# Sus scrofa H/ACA ribonucleoprotein complex subunit (GAR1)

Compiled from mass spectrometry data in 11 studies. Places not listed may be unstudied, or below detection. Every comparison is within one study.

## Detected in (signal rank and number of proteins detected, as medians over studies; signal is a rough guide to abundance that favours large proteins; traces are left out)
- peripheral blood mononuclear cells — no. 680 of 2800 (1 study)
- pancreatic ductal organoids — no. 1200 of 8300 (1 study)
- lung — no. 1000 of 6100 (1 study)
- cecum — no. 1200 of 3500 (1 study)
- pituitary gland — no. 1700 of 6400 (1 study)
- pancreas — no. 1900 of 6500 (2 studies, 1200 to 2500)
- stomach pylorus — no. 1300 of 3000 (1 study)
- distal colon — no. 1500 of 3200 (1 study)
- liver — no. 2300 of 5600 (1 study)
- ileum — no. 1900 of 3300 (1 study)
- granulosa cells — no. 2200 of 4300 (1 study)
- longissimus dorsi muscle — no. 2700 of 5100 (1 study)
- jejunum — no. 2300 of 3500 (1 study)
- lung — no. 2700 of 4600 (1 study)

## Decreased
- 6 months vs 0 months old, large-body Lijiang pigs, in longissimus dorsi muscle of large-body Lijiang pigs: quantified only in large 0 mo (n=3)
- 6 months vs 0 months old, small-body Lijiang pigs, in longissimus dorsi muscle of small-body Lijiang pigs: quantified only in small 0 mo (n=3)